Mycobacterium tuberculosis trxB1, Thioredoxin

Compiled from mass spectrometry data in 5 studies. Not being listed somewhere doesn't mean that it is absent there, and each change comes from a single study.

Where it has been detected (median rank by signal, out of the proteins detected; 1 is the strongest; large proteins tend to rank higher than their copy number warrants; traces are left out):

- cultured cells	rank 1000 of 2500 (4 studies, 500 to 1700)

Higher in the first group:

- DETA/NO (6 h) vs untreated — Mycobacterium tuberculosis H37Rv cultured in Middlebrook 7H9 broth — 2.6x (n=3)
- corramycin (0.125x MIC, 5 d) vs DMSO — Mycobacterium tuberculosis H37Ra cells grown in 7H9 medium with OADC — 1.6x (n=4)
- acid stress pH 4.5 vs pH 6.5 — culture filtrate of Mycobacterium tuberculosis clinical isolate S169 cultures — 2x (n=3)